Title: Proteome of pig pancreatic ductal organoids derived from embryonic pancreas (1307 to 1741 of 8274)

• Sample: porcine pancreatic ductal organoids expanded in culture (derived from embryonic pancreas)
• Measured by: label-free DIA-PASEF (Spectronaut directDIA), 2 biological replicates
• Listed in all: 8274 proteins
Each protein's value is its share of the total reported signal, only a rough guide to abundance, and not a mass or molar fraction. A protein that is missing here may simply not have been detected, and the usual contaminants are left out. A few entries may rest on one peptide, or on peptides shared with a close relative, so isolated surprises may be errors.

• Actin-related protein 2/3 complex subunit (ARPC1A); 0.014%
• Integrin subunit alpha L (ITGAL); 0.014%
• Elongation factor like GTPase 1 (EFL1); 0.014%
• Ribosomal protein L37a (RPL37A); 0.014%
• Lysosomal acid glucosylceramidase (GBA1); 0.014%
• SRA stem-loop interacting RNA binding protein (SLIRP); 0.014%
• GLI pathosis related 2 (GLIPR2); 0.014%
• Pterin-4-alpha-carbinolamine dehydratase (PCBD1); 0.014%
• Scaffold attachment factor B (SAFB); 0.014%
• Vesicle trafficking 1 (VTA1); 0.014%
• RAB3 GTPase activating non-catalytic protein subunit 2 (RAB3GAP2); 0.014%
• small monomeric GTPase (KRAS); 0.014%
• Rho GTPase activating protein 1 (ARHGAP1); 0.014%
• Phosphoacetylglucosamine mutase (PGM3); 0.014%
• Pericentriolar material 1 (PCM1); 0.014%
• Serine/threonine-protein phosphatase 2A activator (PTPA); 0.014%
• RAB5C, member RAS onco family (RAB5C); 0.014%
• Bleomycin hydrolase (BLMH); 0.014%
• Long-chain-fatty-acid--CoA ligase (ACSL1); 0.014%
• Cytochrome c (CYCS); 0.014%
• EF-hand domain-containing protein (RCN2); 0.013%
• Phosphatidylinositol transfer protein beta isoform (PITPNB); 0.013%
• Ribonucleoside-diphosphate reductase (RRM1); 0.013%
• Protein kinase C and casein kinase substrate in neurons 2 (PACSIN2); 0.013%
• Ribonucloprotein (NHP2); 0.013%
• Translocase of inner mitochondrial membrane 44 (TIMM44); 0.013%
• Ribosomal RNA processing 9, U3 small nucleolar RNA binding protein (RRP9); 0.013%
• SNW domain-containing protein 1 (SNW1); 0.013%
• Vacuolar protein-sorting-associated protein 25 (VPS25); 0.013%
• Signal peptidase complex subunit 3 (SPCS3); 0.013%
• StAR related lipid transfer domain containing 10 (STARD10); 0.013%
• Pyridoxal dependent decarboxylase domain containing 1 (PDXDC1); 0.013%
• Brain-specific angiogenesis inhibitor 1-associated protein 2 (BAIAP2); 0.013%
• Insulin like growth factor 2 receptor (IGF2R); 0.013%
• Nucleoporin 205 (NUP205); 0.013%
• Scavenger receptor cysteine-rich domain-containing protein DMBT1 (DMBT1); 0.013%
• Carboxypeptidase (SCPEP1); 0.013%
• Ras-related protein Rab-5A (RAB5A); 0.013%
• NADH dehydrogenase [ubiquinone] iron-sulfur protein 8, mitochondrial (NDUFS8); 0.013%
• Sorting nexin 12 (SNX12); 0.013%
• Ribosome maturation protein SBDS (SBDS); 0.013%
• NPC intracellular cholesterol transporter 2 (NPC2); 0.013%
• Thioredoxin reductase 1, cytoplasmic (TXNRD1); 0.013%
• Emerin (EMD); 0.013%
• TIA1 cytotoxic granule associated RNA binding protein (TIA1); 0.013%
• Alpha-L-fucosidase (FUCA1); 0.013%
• Flap endonuclease 1 (FEN1); 0.013%
• GCS light chain (GCLM); 0.013%
• Protein phosphatase 1 regulatory subunit 7 (PPP1R7); 0.013%
• Unconventional myosin-VI (MYO6); 0.013%
• DNA helicase (CHD2); 0.013%
• sphinganine-1-phosphate aldolase (SGPL1); 0.013%
• UPF1 RNA helicase and ATPase (UPF1); 0.013%
• Beta-hexosaminidase subunit beta (HEXB); 0.013%
• Rab GDP dissociation inhibitor (GDI1); 0.013%
• Inositol polyphosphate-1-phosphatase (INPP1); 0.013%
• Glutamine amidotransferase class 1 domain containing 3 (GATD3); 0.013%
• DnaJ heat shock protein family (Hsp40) member C8 (DNAJC8); 0.013%
• Claudin (CLDN4); 0.013%
• Splicing regulatory glutamic acid and lysine rich protein 1 (SREK1); 0.013%
• ADP-ribosylation factor-like protein 1 (ARL1); 0.013%
• Clathrin light chain (CLTB); 0.013%
• Exosome RNA helicase MTR4 (MTREX); 0.013%
• VPS26, retromer complex component A (VPS26A); 0.013%
• Sad1 and UNC84 domain containing 2 (SUN2); 0.013%
• Small nuclear ribonucleoprotein U5 subunit 40 (SNRNP40); 0.013%
• Nucleoporin 62 (NUP62); 0.013%
• 26S proteasome non-ATPase regulatory subunit 9 (PSMD9); 0.013%
• Structural maintenance of chromosomes protein (SMC1A); 0.013%
• Bromodomain PHD finger transcription factor (BPTF); 0.013%
• Transcription elongation regulator 1 (TCERG1); 0.013%
• Ubiquitin-like-conjugating enzyme ATG3 (ATG3); 0.013%
• Mitochondrial carrier 2 (MTCH2); 0.013%
• dimethylargininase (DDAH2); 0.013%
• Solute carrier family 25 member 10 (SLC25A10); 0.013%
• Major facilitator superfamily domain containing 10 (MFSD10); 0.013%
• Cyclin dependent kinase 1 (CDK1); 0.013%
• Electron transfer flavoprotein-ubiquinone oxidoreductase, mitochondrial (ETFDH); 0.013%
• Outer mitochondrial transmembrane helix translocase (ATAD1); 0.013%
• NudC domain-containing protein 1 (NUDCD1); 0.013%
• Sepiapterin reductase (SPR); 0.013%
• Nicotinate phosphoribosyltransferase (NAPRT); 0.013%
• DIS3 homolog, exosome endoribonuclease and 3'-5' exoribonuclease (DIS3); 0.013%
• Eukaryotic translation initiation factor 4 gamma 3 (EIF4G3); 0.013%
• Vacuolar protein sorting-associated protein 29 (VPS29); 0.013%
• Jupiter microtubule associated homolog 2 (JPT2); 0.013%
• Extended synaptotagmin 2 (ESYT2); 0.013%
• Nicastrin (NCSTN); 0.013%
• Dynein light intermediate chain (DYNC1LI2); 0.013%
• NADH:ubiquinone oxidoreductase core subunit S7 (NDUFS7); 0.013%
• Glutathione S-transferase LANCL1 (LANCL1); 0.013%
• Protein transport protein Sec61 subunit gamma (SEC61G); 0.013%
• Transmembrane 9 superfamily member (TM9SF3); 0.013%
• Procollagen-lysine,2-oxoglutarate 5-dioxygenase 1 (PLOD1); 0.013%
• Succinate dehydrogenase cytochrome b560 subunit, mitochondrial (SDHC); 0.012%
• RNA-binding protein FXR1 (FXR1); 0.012%
• Signal peptidase complex subunit 1 (SPCS1); 0.012%
• LUC7 like 3 pre-mRNA splicing factor (LUC7L3); 0.012%
• Treacle ribosome biogenesis factor 1 (TCOF1); 0.012%
• Leukocyte surface antigen CD47 (CD47); 0.012%
• FAS-associated death domain protein (FADD); 0.012%
• Signal recognition particle 54 kDa protein (SRP54); 0.012%
• Diaphanous related formin 1 (DIAPH1); 0.012%
• Nucleoside diphosphate kinase (NME3); 0.012%
• Coatomer subunit epsilon (COPE); 0.012%
• non-specific serine/threonine protein kinase (SRPK1); 0.012%
• Integrin-linked protein kinase (ILK); 0.012%
• Cytoplasmic FMR1 interacting protein 1 (CYFIP1); 0.012%
• cAMP-regulated phosphoprotein 19 (ARPP19); 0.012%
• Noggin (NOG); 0.012%
• EH domain containing 4 (EHD4); 0.012%
• PEST proteolytic signal-containing nuclear protein (PCNP); 0.012%
• Magnesium transporter protein 1 (MAGT1); 0.012%
• Rho guanine nucleotide exchange factor 1 (ARHGEF1); 0.012%
• Myosin IE (MYO1E); 0.012%
• EH domain containing 3 (EHD3); 0.012%
• NADH dehydrogenase [ubiquinone] 1 alpha subcomplex subunit 10, mitochondrial (NDUFA10); 0.012%
• PRA1 family protein (PRAF2); 0.012%
• ER membrane protein complex subunit 1 (EMC1); 0.012%
• BolA family member 1 (BOLA1); 0.012%
• RNA helicase (DDX23); 0.012%
• Eukaryotic translation elongation factor 1 epsilon 1 (EEF1E1); 0.012%
• Nuclear pore complex protein Nup98-Nup96 (NUP98); 0.012%
• High mobility group box 3 (HMGB3); 0.012%
• Eukaryotic translation initiation factor 4E binding protein 1 (EIF4EBP1); 0.012%
• SEC23 interacting protein (SEC23IP); 0.012%
• Dynamin-like 120 kDa protein, mitochondrial (OPA1); 0.012%
• GTPase NRas (NRAS); 0.012%
• Histone H1.0 (H1-0); 0.012%
• Mediator of RNA polymerase II transcription subunit 1 (MED1); 0.012%
• Cytochrome b-c1 complex subunit 10 (UQCR11); 0.012%
• NAD(P)H-hydrate epimerase (NAXE); 0.012%
• Charged multivesicular body protein 4B (CHMP4B); 0.012%
• Serine palmitoyltransferase long chain base subunit 2 (SPTLC2); 0.012%
• COP9 signalosome complex subunit 6 (COPS6); 0.012%
• Nucleolar and coiled-body phosphoprotein 1 (NOLC1); 0.012%
• Nucleolar protein interacting with the FHA domain of MKI67 (NIFK); 0.012%
• SAMM50 sorting and assembly machinery component (SAMM50); 0.012%
• ETHE1 persulfide dioxygenase (ETHE1); 0.012%
• 3 beta-hydroxysteroid dehydrogenase/Delta 5-->4-isomerase (HSD3B); 0.012%
• DnaJ heat shock protein family (Hsp40) member C13 (DNAJC13); 0.012%
• Mannose-6-phosphate isomerase (MPI); 0.012%
• Uridine 5'-monophosphate synthase (UMPS); 0.012%
• Golgi membrane protein 1 (GOLM1); 0.012%
• WAS/WASL interacting protein family member 2 (WIPF2); 0.012%
• dynamin GTPase (DNM1L); 0.012%
• DNA-directed RNA polymerase II subunit E (POLR2E); 0.012%
• RNA helicase (DDX46); 0.012%
• Capping protein regulator and myosin 1 linker 1 (CARMIL1); 0.012%
• Microtubule actin crosslinking factor 1 (MACF1); 0.012%
• Acylamino-acid-releasing enzyme (APEH); 0.012%
• COP9 signalosome complex subunit 2 (COPS2); 0.012%
• Elastin microfibril interfacer 2 (EMILIN2); 0.012%
• Cleavage and polyadenylation specificity factor subunit 6 (CPSF6); 0.012%
• Spermine synthase (SMS); 0.012%
• U1 small nuclear ribonucleoprotein C (SNRPC); 0.012%
• Junctional adhesion molecule A (F11R); 0.012%
• Ku domain-containing protein (XRCC6); 0.012%
• Microsomal glutathione S-transferase 3 (MGST3); 0.012%
• ATPase family AAA domain containing 3A (ATAD3A); 0.012%
• Claudin (CLDN3); 0.012%
• Dynein light intermediate chain (DYNC1LI1); 0.012%
• N-terminal amino-acid N(alpha)-acetyltransferase NatA (NAA10); 0.012%
• RAB11 binding and LisH domain, coiled-coil and HEAT repeat containing (RELCH); 0.012%
• Fatty acid desaturase 1 (FADS1); 0.012%
• LSM7 homolog, U6 small nuclear RNA and mRNA degradation associated (LSM7); 0.012%
• Laminin subunit beta 3 (LAMB3); 0.012%
• Aminoacyl tRNA synthase complex-interacting multifunctional protein 2 (AIMP2); 0.012%
• 7-dehydrocholesterol reductase (DHCR7); 0.012%
• C-terminal binding protein 2 (CTBP2); 0.012%
• Glia maturation factor beta (GMFB); 0.012%
• methylmalonate-semialdehyde dehydrogenase (CoA acylating) (ALDH6A1); 0.012%
• V-type proton ATPase subunit F (ATP6V1F); 0.012%
• Cell division cycle and apoptosis regulator 1 (CCAR1); 0.012%
• Vesicle-fusing ATPase (NSF); 0.012%
• NEDD8-activating enzyme E1 regulatory subunit (NAE1); 0.012%
• Peptidyl-prolyl cis-trans isomerase (PPIL1); 0.012%
• Propionyl-CoA carboxylase beta chain, mitochondrial (PCCB); 0.012%
• Dephospho-CoA kinase domain containing (DCAKD); 0.012%
• Transcription elongation factor (TCEA1); 0.012%
• Tubulin beta chain (TUBB6); 0.012%
• Paraoxonase (PON2); 0.012%
• Sorting nexin (SNX5); 0.012%
• Synaptosomal-associated protein (SNAP23); 0.012%
• Alpha-MPP (PMPCA); 0.012%
• Clustered mitochondria protein homolog (CLUH); 0.012%
• Tubulin gamma chain (TUBG2); 0.012%
• Methylated-DNA--protein-cysteine methyltransferase (MGMT); 0.012%
• Muscleblind like splicing regulator 1 (MBNL1); 0.012%
• ATP binding cassette subfamily D member 3 (ABCD3); 0.012%
• Malignant T-cell-amplified sequence (MCTS1); 0.012%
• eIF-2B GDP-GTP exchange factor subunit epsilon (EIF2B5); 0.012%
• Ras-related protein Rab-21 (RAB21); 0.011%
• Programmed cell death 11 (PDCD11); 0.011%
• Midasin (MDN1); 0.011%
• U6 snRNA-associated Sm-like protein LSm8 (LSM8); 0.011%
• Enhancer of mRNA-decapping protein 4 (EDC4); 0.011%
• Septin (SEPTIN10); 0.011%
• Sideroflexin-1 (SFXN1); 0.011%
• Citrate transport protein (SLC25A1); 0.011%
• pyrroline-5-carboxylate reductase (PYCR1); 0.011%
• Protein 4.1 (EPB41); 0.011%
• 3-hydroxyisobutyrate dehydrogenase, mitochondrial (HIBADH); 0.011%
• Immunoglobulin binding protein 1 (IGBP1); 0.011%
• Ubiquitin-fold modifier-conjugating enzyme 1 (UFC1); 0.011%
• TIP41-like protein (TIPRL); 0.011%
• Sorting nexin-2 (SNX2); 0.011%
• Pre-mRNA-processing factor 6 (PRPF6); 0.011%
• Coiled-coil and C2 domain containing 1A (CC2D1A); 0.011%
• Calcium binding protein 39 (CAB39); 0.011%
• Very-long-chain (3R)-3-hydroxyacyl-CoA dehydratase (HACD3); 0.011%
• Cytoplasmic dynein 1 intermediate chain 2 (DYNC1I2); 0.011%
• Prostaglandin F2 receptor inhibitor (PTGFRN); 0.011%
• Pseudouridine synthase 7 (PUS7); 0.011%
• Omega-amidase NIT2 (NIT2); 0.011%
• CAP-Gly domain-containing protein (TBCB); 0.011%
• Long-chain-fatty-acid--CoA ligase (ACSL5); 0.011%
• GIPC PDZ domain containing family member 2 (GIPC2); 0.011%
• Acyl-protein thioesterase 1 (LYPLA1); 0.011%
• Cell adhesion molecule 2 (CADM2); 0.011%
• LUC7 like 2, pre-mRNA splicing factor (LUC7L2); 0.011%
• Isovaleryl-CoA dehydrogenase, mitochondrial (IVD); 0.011%
• dTMP kinase (DTYMK); 0.011%
• Isochorismatase domain-containing protein 1 (ISOC1); 0.011%
• Syntaxin 12 (STX12); 0.011%
• Serine and arginine rich splicing factor 11 (SRSF11); 0.011%
• MOB-like protein phocein (MOB4); 0.011%
• Prominin 2 (PROM2); 0.011%
• SH3 domain binding glutamate rich protein like 2 (SH3BGRL2); 0.011%
• Ras homolog family member G (RHOG); 0.011%
• Malignant fibrous histiocytoma amplified sequence 1 (MFHAS1); 0.011%
• CXXC motif containing zinc binding protein (CZIB); 0.011%
• IK cytokine (IK); 0.011%
• Ubiquitin carboxyl-terminal hydrolase 7 (USP7); 0.011%
• Vacuolar ATPase assembly factor VMA21 (VMA21); 0.011%
• Rho-associated protein kinase 2 (ROCK2); 0.011%
• Abl interactor 1 (ABI1); 0.011%
• Enoyl-CoA delta isomerase 2 (ECI2); 0.011%
• Trifunctional purine biosynthetic protein adenosine-3 (GART); 0.011%
• Tyrosine-protein phosphatase non-receptor type (PTPN11); 0.011%
• Cyclin-dependent kinase 11B (CDK11B); 0.011%
• Phospholipid hydroperoxide glutathione peroxidase (GPX4); 0.011%
• Negative elongation factor complex member B (NELFB); 0.011%
• polyribonucleotide nucleotidyltransferase (PNPT1); 0.011%
• 5-oxoprolinase, ATP-hydrolysing (OPLAH); 0.011%
• Polypyrimidine tract binding protein 3 (PTBP3); 0.011%
• X-prolyl aminopeptidase 1 (XPNPEP1); 0.011%
• Histone acetyltransferase type B catalytic subunit (HAT1); 0.011%
• LUC7 like (LUC7L); 0.011%
• RAB8A, member RAS onco family (RAB8A); 0.011%
• Mitochondrial intermediate peptidase (MIPEP); 0.011%
• N(alpha)-acetyltransferase 15, NatA auxiliary subunit (NAA15); 0.011%
• Dynein light chain roadblock-type 1 (DYNLRB1); 0.011%
• Cold-inducible RNA-binding protein (CIRBP); 0.011%
• Ataxin 2 like (ATXN2L); 0.011%
• Leucyl and cystinyl aminopeptidase (LNPEP); 0.011%
• Serine and arginine repetitive matrix 1 (SRRM1); 0.011%
• YKT6 v-SNARE homolog (YKT6); 0.011%
• Peptidyl-prolyl cis-trans isomerase (PPIC); 0.011%
• Large ribosomal subunit protein uL18 (RPL5); 0.011%
• Dynein light chain (DYNLL2); 0.011%
• Tyrosine-protein kinase (YES1); 0.011%
• 6-pyruvoyl tetrahydrobiopterin synthase (PTS); 0.011%
• Signal peptidase complex subunit 2 (SPCS2); 0.011%
• Hyaluronidase (SPAM1); 0.011%
• Carbonic anhydrase (CA2); 0.011%
• Sorting nexin-3 (SNX3); 0.011%
• Glutathione S-transferase (GSTM3); 0.011%
• Suppressor APC domain containing 2 (SAPCD2); 0.011%
• Growth factor receptor bound protein 2 (GRB2); 0.011%
• Beta-galactosidase (GLB1); 0.011%
• Ras-related protein Rap-2a (RAP2A); 0.011%
• Dolichol-phosphate mannosyltransferase subunit 3 (DPM3); 0.011%
• Importin subunit alpha-5 (PARP9); 0.011%
• Carboxylesterase 1 (CES1); 0.011%
• DNA replication licensing factor MCM3 (MCM3); 0.011%
• V-type proton ATPase subunit E 1 (ATP6V1E1); 0.011%
• Eukaryotic translation initiation factor 2A (EIF2A); 0.011%
• Microsomal glutathione S-transferase 2 (MGST2); 0.011%
• adenine phosphoribosyltransferase (APRT); 0.011%
• Endophilin-B1 (SH3GLB1); 0.011%
• Adducin 1 (ADD1); 0.011%
• BRICK1 subunit of SCAR/WAVE actin nucleating complex (BRK1); 0.011%
• Constitutive coactivator of PPAR-gamma-like protein 1 isoform b (FAM120A); 0.011%
• Metastasis associated 1 family member 3 (MTA3); 0.011%
• Envoplakin (EVPL); 0.011%
• Neuroplastin (NPTN); 0.011%
• 5'-3' exoribonuclease (XRN2); 0.011%
• MICOS complex subunit (APOO); 0.01%
• OCIA domain-containing protein 1 (OCIAD1); 0.01%
• Syndecan (SDC1); 0.01%
• Methylmalonyl-CoA mutase, mitochondrial (MMUT); 0.01%
• Importin 9 (IPO9); 0.01%
• Neurolysin, mitochondrial (NLN); 0.01%
• Host cell factor C1 (HCFC1); 0.01%
• Mitochondrial ribosomal protein S27 (MRPS27); 0.01%
• NADH dehydrogenase [ubiquinone] 1 alpha subcomplex subunit 9, mitochondrial (NDUFA9); 0.01%
• Disintegrin and metalloproteinase domain-containing protein 10 (ADAM10); 0.01%
• Saccharopine dehydrogenase-like oxidoreductase (SCCPDH); 0.01%
• Leucine rich repeat containing 47 (LRRC47); 0.01%
• Acetyl-CoA acyltransferase 2 (ACAA2); 0.01%
• Myosin light chain 4 (MYL4); 0.01%
• Laminin subunit gamma 2 (LAMC2); 0.01%
• AT-hook containing transcription factor 1 (AHCTF1); 0.01%
• THUMP domain-containing protein (THUMPD1); 0.01%
• Nucleoporin 155 (NUP155); 0.01%
• Actin-related protein 2/3 complex subunit 5 (ARPC5); 0.01%
• Ubiquitin like modifier activating enzyme 6 (UBA6); 0.01%
• Protein transport protein SEC23 (SEC23A); 0.01%
• Casein kinase II subunit beta (CSNK2B); 0.01%
• TIA1 cytotoxic granule associated RNA binding protein like 1 (TIAL1); 0.01%
• ATP-dependent RNA helicase (DDX56); 0.01%
• Eukaryotic translation initiation factor 2 alpha kinase 2 (EIF2AK2); 0.01%
• SEC63 homolog, protein translocation regulator (SEC63); 0.01%
• Mitochondrial import receptor subunit TOM22 homolog (TOMM22); 0.01%
• Beta/gamma crystallin domain-containing protein 1 isoform X1 (CRYBG1); 0.01%
• Actin like 6A (ACTL6A); 0.01%
• Phosphoserine phosphatase (PSPH); 0.01%
• Musashi RNA binding protein 2 (MSI2); 0.01%
• Fibrosin like 1 (FBRSL1); 0.01%
• Endonuclease domain containing 1 (ENDOD1); 0.01%
• CUGBP Elav-like family member 1 (CELF1); 0.01%
• receptor protein-tyrosine kinase (EPHA2); 0.01%
• Prostaglandin reductase 2 (PTGR2); 0.01%
• ubiquitinyl hydrolase 1 (USP9X); 0.01%
• Importin subunit alpha (KPNA4); 0.01%
• Proteasome 20S subunit beta 6 (PSMB6); 0.01%
• Staufen double-stranded RNA binding protein 1 (STAU1); 0.01%
• NBAS subunit of NRZ tethering complex (NBAS); 0.01%
• ENAH actin regulator (ENAH); 0.01%
• CDK5 regulatory subunit associated protein 3 (CDK5RAP3); 0.01%
• EH domain containing 1 (EHD1); 0.01%
• Erlin (ERLIN1); 0.01%
• Afadin, adherens junction formation factor (AFDN); 0.01%
• SH3 domain containing GRB2 like, endophilin B2 (SH3GLB2); 0.01%
• DNA replication licensing factor MCM2 (MCM2); 0.01%
• Cleavage and polyadenylation specific factor 7 (CPSF7); 0.01%
• Zinc ribbon domain containing 2 (ZNRD2); 0.01%
• HSPA (Hsp70) binding protein 1 (HSPBP1); 0.01%
• Plexin B2 (PLXNB2); 0.01%
• Myosin XVIIIA (MYO18A); 0.01%
• Acetoacetyl-CoA synthetase (AACS); 0.01%
• Endoplasmic reticulum-Golgi intermediate compartment protein (ERGIC1); 0.01%
• Adenosine 3'-phospho 5'-phosphosulfate transporter 1 (SLC35B2); 0.01%
• Transcription and mRNA export factor ENY2 (ENY2); 0.0099%
• Nucleoporin 88 (NUP88); 0.0099%
• RNA-binding protein NOB1 (NOB1); 0.0099%
• Nucleoredoxin (NXN); 0.0099%
• Pre-mRNA 3'-end-processing factor FIP1 (FIP1L1); 0.0099%
• BCL2 associated transcription factor 1 (BCLAF1); 0.0099%
• 14 kDa phosphohistidine phosphatase (PHPT1); 0.0099%
• peptidylprolyl isomerase (FKBP8); 0.0099%
• Peflin (PEF1); 0.0099%
• Ubiquitin carboxyl-terminal hydrolase (USP15); 0.0099%
• Splicing factor 45 (RBM17); 0.0099%
• MIA SH3 domain ER export factor 3 (MIA3); 0.0099%
• Polypeptide N-acetylgalactosaminyltransferase 1 (GALNT1); 0.0099%
• Tubulin-specific chaperone D (TBCD); 0.0098%
• eIF-2B GDP-GTP exchange factor subunit gamma (EIF2B3); 0.0098%
• BCL2 like 13 (BCL2L13); 0.0098%
• Glutamine synthetase (GLUL); 0.0098%
• Acyl-CoA dehydrogenase family member 9 (ACAD9); 0.0098%
• Poly(A) binding protein interacting protein 1 (PAIP1); 0.0098%
• Polypeptide N-acetylgalactosaminyltransferase (GALNT7); 0.0098%
• CXADR Ig-like cell adhesion molecule (CXADR); 0.0098%
• Cytidine monophosphate-N-acetylneuraminic acid hydroxylase (O19074); 0.0098%
• Mevalonate diphosphate decarboxylase (MVD); 0.0098%
• Structural maintenance of chromosomes protein (SMC3); 0.0098%
• Acetyl-CoA carboxylase 1 (ACACA); 0.0097%
• X-ray repair cross complementing 5 (XRCC5); 0.0097%
• Hemicentin-1 (HMCN1); 0.0097%
• Replication factor C subunit 4 (RFC4); 0.0097%
• Villin-1 (VIL1); 0.0097%
• isoleucine--tRNA ligase (IARS2); 0.0097%
• 2,4-dienoyl-CoA reductase 1 (DECR1); 0.0097%
• Serine/threonine-protein phosphatase (PPP4C); 0.0097%
• Chitinase domain-containing protein 1 (CHID1); 0.0097%
• DNA-directed RNA polymerases I and III subunit RPAC1 (POLR1C); 0.0097%
• Choline/ethanolaminephosphotransferase 1 (CEPT1); 0.0097%
• Translation initiation factor eIF-2B subunit beta (EIF2B2); 0.0097%
• Atlastin GTPase 2 (ATL2); 0.0097%
• NADH dehydrogenase [ubiquinone] 1 beta subcomplex subunit 6 (NDUFB6); 0.0097%
• Vacuolar protein sorting 13 homolog C (VPS13C); 0.0097%
• Interacts with SUPT6H, CTD assembly factor 1 (IWS1); 0.0096%
• Leucine zipper and CTNNBIP1 domain containing (LZIC); 0.0096%
• tRNA nucleotidyl transferase 1 (TRNT1); 0.0096%
• DnaJ heat shock protein family (Hsp40) member A3 (DNAJA3); 0.0096%
• Cytoskeleton associated protein 5 (CKAP5); 0.0096%
• Carnitine O-palmitoyltransferase 2, mitochondrial (CPT2); 0.0096%
• Arginine and glutamate rich 1 (ARGLU1); 0.0096%
• RNA helicase (DDX42); 0.0096%
• Intersectin 1 (ITSN1); 0.0096%
• Arginyl aminopeptidase like 1 (RNPEPL1); 0.0096%
• SRP receptor subunit alpha (SRPRA); 0.0096%
• histidine--tRNA ligase (HARS2); 0.0096%
• Hexose-6-phosphate dehydrogenase/glucose 1-dehydrogenase (H6PD); 0.0096%
• Chromobox 3 (CBX3); 0.0095%
• Nucleoporin 54 (NUP54); 0.0095%
• WASP like actin nucleation promoting factor (WASL); 0.0095%
• ADP-ribosylation factor GTPase-activating protein 3 (ARFGAP3); 0.0095%
• Charged multivesicular body protein 2a (CHMP2A); 0.0095%
• SWI/SNF related, matrix associated, actin dependent regulator of chromatin, subfamily e, member 1 (SMARCE1); 0.0095%
• Discs large MAGUK scaffold protein 1 (DLG1); 0.0095%
• TNF alpha induced protein 8 like 3 (TNFAIP8L3); 0.0095%
• U2 small nuclear RNA auxiliary factor 1 like 4 (U2AF1L4); 0.0095%
• Developmentally regulated GTP binding protein 2 (DRG2); 0.0095%
• MHD domain-containing protein (AP1M1); 0.0095%
• ATP-dependent RNA helicase (EIF4A2); 0.0095%
• Gamma-soluble NSF attachment protein (NAPG); 0.0095%
• Nuclear receptor coactivator 5 (NCOA5); 0.0095%
• Dipeptidyl peptidase 7 (DPP7); 0.0095%
• PAT complex subunit CCDC47 (CCDC47); 0.0095%
• Adaptor related protein complex 3 subunit delta 1 (AP3D1); 0.0095%
• Pre-mRNA processing factor 4 (PRPF4); 0.0094%
• EBNA1 binding protein 2 (EBNA1BP2); 0.0094%
• Serine/threonine-protein phosphatase (PPP5C); 0.0094%
• Apolipoprotein D (APOD); 0.0094%
• Ribosome biogenesis protein BRX1 homolog (BRIX1); 0.0094%
• SH3 domain containing kinase binding protein 1 (SH3KBP1); 0.0094%
• 45 kDa calcium-binding protein (SDF4); 0.0094%
• Spectrin repeat containing nuclear envelope protein 2 (SYNE2); 0.0094%
• 2-oxoisovalerate dehydrogenase subunit alpha (TMEM91); 0.0094%
• AMP deaminase (AMPD2); 0.0094%
• MYG1 exonuclease (MYG1); 0.0094%
• Myelin expression factor 2 (MYEF2); 0.0094%
• WD repeat-containing protein 18 (WDR18); 0.0094%
• folate gamma-glutamyl hydrolase (GGH); 0.0094%
• PDS5 cohesin associated factor A (PDS5A); 0.0094%
• Single-stranded DNA-binding protein, mitochondrial (SSBP1); 0.0094%
• Nuclear factor kappa B subunit 2 (NFKB2); 0.0093%
• GPI transamidase component PIG-S (PIGS); 0.0093%
• TBC1 domain family member 4 (TBC1D4); 0.0093%
• Profilin (PFN2); 0.0093%
• COP9 signalosome subunit 5 (COPS5); 0.0093%
• Early endosome antigen 1 (EEA1); 0.0093%